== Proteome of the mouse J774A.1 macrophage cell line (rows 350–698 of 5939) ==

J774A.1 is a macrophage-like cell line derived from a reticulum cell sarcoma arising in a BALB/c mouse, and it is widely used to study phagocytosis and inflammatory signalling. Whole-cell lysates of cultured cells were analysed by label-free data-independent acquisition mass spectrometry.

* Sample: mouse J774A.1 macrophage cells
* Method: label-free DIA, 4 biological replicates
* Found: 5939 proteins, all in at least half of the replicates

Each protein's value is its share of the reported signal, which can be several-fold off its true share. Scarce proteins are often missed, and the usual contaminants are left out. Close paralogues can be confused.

Gene name,Protein id,Amount (%)
Fasn,P19096,0.048
Etfb,Q9DCW4,0.047
Snd1,Q78PY7,0.047
Vdac1,Q60932,0.047
Rps24,P62849,0.047
Macroh2a1,Q9QZQ8,0.047
Ddx3y/Ddx3x,Q62095,0.046
Ssr1,Q9CY50,0.046
Idh2,P54071,0.046
Acat1,Q8QZT1,0.046
Stip1,Q60864,0.046
Arl8a/Arl8b,Q8VEH3,0.046
Rcc1,Q8VE37,0.045
Efhd2,Q9D8Y0,0.045
Rps27l,Q6ZWY3,0.045
Tufm,Q8BFR5,0.045
Alox5ap,P30355,0.045
Oxct1,Q9D0K2,0.045
Rpl36a,P83882,0.045
Naca,P70670,0.045
Psma7,Q9Z2U0,0.044
Mdh1,P14152,0.044
Blvrb,Q923D2,0.044
Stom,P54116,0.044
S100a4,P07091,0.044
Coro1c,Q9WUM4,0.044
Nme2,Q01768,0.044
Snrpa1,P57784,0.044
Srsf2,Q62093,0.044
Mcm3,P25206,0.044
Mcm7,Q61881,0.044
Blvra,Q9CY64,0.044
Rbm39,Q8VH51,0.044
Ewsr1,Q61545,0.043
Uqcrc2,Q9DB77,0.043
Ptpn6,P29351,0.043
Aldh9a1,Q9JLJ2,0.043
Lrp1,Q91ZX7,0.043
Top2a,Q01320,0.043
Top1,Q04750,0.042
Tra2b,P62996,0.042
Dlat,Q8BMF4,0.042
Sod1,P08228,0.042
Rac1,P63001,0.042
Cndp2,Q9D1A2,0.042
Eif1a/Eif1ax,Q60872,0.042
Gnai2,P08752,0.041
Hdgf,P51859,0.041
Atp1b3,P97370,0.041
Ftl1,P29391,0.041
Atp6v1a,P50516,0.041
Rpn2,Q9DBG6,0.041
Esd,Q9R0P3,0.041
Acadl,P51174,0.041
Vapa,Q9WV55,0.041
Ptprc,P06800,0.041
Cct7,P80313,0.04
Sirpa,P97797,0.04
Clic4,Q9QYB1,0.04
Ncf4,P97369,0.04
Btf3,Q64152,0.04
Ddx3x,Q62167,0.04
Lamp1,P11438,0.04
Rbm14,Q8C2Q3,0.04
Mcm6,P97311,0.04
Ranbp1,P34022,0.04
Atp5f1e,P56382,0.04
Atp5po,Q9DB20,0.04
Atp5pd,Q9DCX2,0.04
Flna,Q8BTM8,0.04
C1qc,Q02105,0.039
Nifk,Q91VE6,0.039
Wdr1,O88342,0.039
Cycs,P62897,0.039
Cox6b1,P56391,0.039
Gdi2,Q61598,0.039
H2-K1,P01902,0.039
Dhcr7,O88455,0.039
Atp5mf,P56135,0.039
Nme1,P15532,0.039
Itgam,P05555,0.039
Psma2,P49722,0.038
Sdhb,Q9CQA3,0.038
Snx3,O70492,0.038
St13,Q99L47,0.038
Dazap1,Q9JII5,0.038
Sf3b6,P59708,0.037
Rab14,Q91V41,0.037
Sf1,Q64213,0.037
Slc25a3,Q8VEM8,0.037
Ugt1a9/Ugt1a1/Ugt1a6/…,Q62452,0.037
Psmb1,O09061,0.037
Atp5pb,Q9CQQ7,0.037
Anxa1,P10107,0.037
Eif2s3x/Eif2s3y,Q9Z0N1,0.037
Fkbp2,P45878,0.037
Fdps,Q920E5,0.037
Tpp1,O89023,0.037
Tmed9,Q99KF1,0.037
Eif3e,P60229,0.037
Ywhaq,P68254,0.036
Gar1,Q9CY66,0.036
Anp32b,Q9EST5,0.036
Rcc2,Q8BK67,0.036
Arl8b,Q9CQW2,0.036
Gsr,P47791,0.036
Psma6,Q9QUM9,0.036
Itgb2,P11835,0.036
Rnps1,Q99M28,0.036
Snrpb,P27048,0.036
Arhgdib,Q61599,0.036
Fh,P97807,0.036
Eif3h,Q91WK2,0.036
Tmed10,Q9D1D4,0.035
Kpna2,P52293,0.035
Lasp1,Q61792,0.035
Gusb,P12265,0.035
Ruvbl2,Q9WTM5,0.035
Mtarc2,Q922Q1,0.035
Ruvbl1,P60122,0.035
Spr,Q64105,0.035
Nop2,Q922K7,0.035
Hnrnph1,O35737,0.035
Prdx2,Q61171,0.035
Uqcrq,Q9CQ69,0.035
Tor1aip1,Q921T2,0.035
Cyc1,Q9D0M3,0.035
Tpp2,Q64514,0.034
Ube2i,P63280,0.034
Rps15,P62843,0.034
Hprt1,P00493,0.034
Psma5,Q9Z2U1,0.034
Myh11/Myh9,O08638,0.034
Uhrf1,Q8VDF2,0.034
Eppk1/Plec,Q8R0W0,0.034
Snrpd2,P62317,0.034
Mtdh,Q80WJ7,0.034
Gsn,P13020,0.033
Arl6ip5,Q8R5J9,0.033
Atp2a2,O55143,0.033
Sumo2/Sumo3,P61957,0.033
Cd74,P04441,0.033
Dhx15,O35286,0.033
Arsb,P50429,0.033
Atp5f1d,Q9D3D9,0.033
Eif4g1,Q6NZJ6,0.033
Caprin1,Q60865,0.032
Rsl1d1,Q8BVY0,0.032
Gatm,Q9D964,0.032
Prdx3,P20108,0.032
Hm13,Q9D8V0,0.032
Vamp8,O70404,0.032
Mbnl2/Mbnl1,Q8C181,0.031
Kpnb1,P70168,0.031
H2-D1,P01900,0.031
B2m,P01887,0.031
Eif4h,Q9WUK2,0.031
Itgb1,P09055,0.031
Parp1,P11103,0.031
Mcm2,P97310,0.031
Akr1a1,Q9JII6,0.031
Gars1,Q9CZD3,0.031
Pgrmc1,O55022,0.031
Idh3g,P70404,0.031
Rbm8a,Q9CWZ3,0.031
Actn4,P57780,0.031
Pon3,Q62087,0.031
Nap1l1,P28656,0.031
Npm3,Q9CPP0,0.031
Cyb5r3,Q9DCN2,0.031
Eif3a,P23116,0.031
Dnaja2,Q9QYJ0,0.031
Mug1,P28665,0.031
Prdx6,O08709,0.03
Tln1,P26039,0.03
Timm50,Q9D880,0.03
Prpf8,Q99PV0,0.03
Mogs,Q80UM7,0.03
Eftud2,O08810,0.03
Eif3c,Q8R1B4,0.029
Atp6v1e1,P50518,0.029
Eif2s2,Q99L45,0.029
Dkc1,Q9ESX5,0.029
Nop56,Q9D6Z1,0.029
Sarnp,Q9D1J3,0.029
Nars1,Q8BP47,0.029
Fermt3,Q8K1B8,0.029
Psmd8,Q9CX56,0.029
Rpl22l1,Q9D7S7,0.029
Pycr2,Q922Q4,0.029
Fus,P56959,0.029
Nolc1,E9Q5C9,0.029
Ube2v1/Ube2v2,Q9CZY3,0.029
Anxa3,O35639,0.029
Sars1,P26638,0.029
Mcm4,P49717,0.029
Smarca5,Q91ZW3,0.028
Park7,Q99LX0,0.028
Lgmn,O89017,0.028
Adss2,P46664,0.028
Hspa4,Q61316,0.028
Prdx5,P99029,0.028
Rars1,Q9D0I9,0.028
Sf3b3,Q921M3,0.028
Ogdh,Q60597,0.028
Uggt1,Q6P5E4,0.028
Bclaf1,Q8K019,0.028
Mbnl3/Mbnl1,Q8R003,0.028
Sf3b1,Q99NB9,0.028
Cacybp,Q9CXW3,0.028
Ywhah,P68510,0.028
Mpeg1,A1L314,0.027
Rhog,P84096,0.027
Bub3,Q9WVA3,0.027
Atp6v1g1,Q9CR51,0.027
Ybx1,P62960,0.027
Anp32e,P97822,0.027
Vars1,Q9Z1Q9,0.027
Vasp,P70460,0.027
Stt3a,P46978,0.027
Dnmt1,P13864,0.027
Rab8b,P61028,0.027
Ddx18,Q8K363,0.027
Adh5,P28474,0.027
Srm,Q64674,0.027
Got1,P05201,0.027
Eif4g2,Q62448,0.027
Api5,O35841,0.027
Txn,P10639,0.027
Tubb6,Q922F4,0.027
Iqgap1,Q9JKF1,0.027
Cnbp,P53996,0.027
Srrt,Q99MR6,0.026
Hdlbp,Q8VDJ3,0.026
Sec22b,O08547,0.026
Acsl4,Q9QUJ7,0.026
Acaa1a,Q921H8,0.026
Nsfl1c,Q9CZ44,0.026
Ugt1a7,Q6ZQM8,0.026
Apex1,P28352,0.026
C1qa,P98086,0.026
Lgals3bp,Q07797,0.026
Hsd17b4,P51660,0.026
Fcer1g,P20491,0.026
Suclg1,Q9WUM5,0.026
Tmco1,Q921L3,0.026
Npc2,Q9Z0J0,0.026
Gpr84,Q8CIM5,0.026
Mthfd2,P18155,0.025
Slc25a11,Q9CR62,0.025
Psmc3,O88685,0.025
Dars1,Q922B2,0.025
Ezr,P26040,0.025
Erp44,Q9D1Q6,0.025
Soat1,Q61263,0.025
Cers2,Q924Z4,0.025
Nampt,Q99KQ4,0.025
Phf5a,P83870,0.025
Psme3,P61290,0.025
Matr3,Q8K310,0.025
Cse1l,Q9ERK4,0.025
Psmc6,P62334,0.025
Ncf2,O70145,0.025
Snrpg,P62309,0.025
Glrx3,Q9CQM9,0.025
Sfxn1,Q99JR1,0.025
Hnrnpa0,Q9CX86,0.024
Psmc4,P54775,0.024
Pebp1,P70296,0.024
Uchl5,Q9WUP7,0.024
Ptpn1,P35821,0.024
Rnpep,Q8VCT3,0.024
Fmnl1,Q9JL26,0.024
Cbx3,P23198,0.024
Dek,Q7TNV0,0.024
Srsf10,Q9R0U0,0.024
Fen1,P39749,0.024
Cisd2,Q9CQB5,0.024
Eif3i,Q9QZD9,0.024
Rab1b,Q9D1G1,0.024
Sdf2l1,Q9ESP1,0.024
Alyref,O08583,0.024
Snx5,Q9D8U8,0.024
Arrb2,Q91YI4,0.024
Anxa4,P97429,0.024
Cdc5l,Q6A068,0.024
Rrs1,Q9CYH6,0.024
Lamp2,P17047,0.024
Hp1bp3,Q3TEA8,0.024
Clta,O08585,0.023
Mthfd1,Q922D8,0.023
Psmd11,Q8BG32,0.023
Psmc1,P62192,0.023
Por,P37040,0.023
Septin7,O55131,0.023
Rab6a,P35279,0.023
Mthfd1l,Q3V3R1,0.023
Chtop,Q9CY57,0.023
Hk1,P17710,0.023
Snrnp200,Q6P4T2,0.023
Csde1,Q91W50,0.023
Eif4e,P63073,0.023
Acly,Q91V92,0.023
Mapre1,Q61166,0.023
Chmp4b,Q9D8B3,0.023
Spcs3,Q6ZWQ7,0.022
Psmb4,P99026,0.022
C5ar1,P30993,0.022
Tmem43,Q9DBS1,0.022
Ptgs1,P22437,0.022
Psmd6,Q99JI4,0.022
Colgalt1,Q8K297,0.022
Psmb6,Q60692,0.022
Usp39,Q3TIX9,0.022
Gls,D3Z7P3,0.022
Mki67,E9PVX6,0.022
Brix1,Q9DCA5,0.022
Psmb2,Q9R1P3,0.022
Calu,O35887,0.022
Hexa,P29416,0.022
Man2b1,O09159,0.022
Son,Q9QX47,0.022
Vapb,Q9QY76,0.022
Eif3k,Q9DBZ5,0.021
Ndufs1,Q91VD9,0.021
Pld4,Q8BG07,0.021
Safb,D3YXK2,0.021
Ube2n,P61089,0.021
Ndufc2,Q9CQ54,0.021
Fkbp5,Q64378,0.021
Sumo1,P63166,0.021
Gspt1,Q8R050,0.021
Hsd17b10,O08756,0.021
Rhoa,Q9QUI0,0.021
Rtcb,Q99LF4,0.021
Fkbp3,Q62446,0.021
U2af2,P26369,0.021
Psmb7,P70195,0.021
Ppp1cc,P63087,0.021
Capza1,P47753,0.021
Txnrd1,Q9JMH6,0.021
Supt16h,Q920B9,0.021
Psmc5,P62196,0.021
Eif3l,Q8QZY1,0.02
Sh3gl1,Q62419,0.02
Ethe1,Q9DCM0,0.02
Surf4,Q64310,0.02
H1-3,P43277,0.02
Ehd1,Q9WVK4,0.02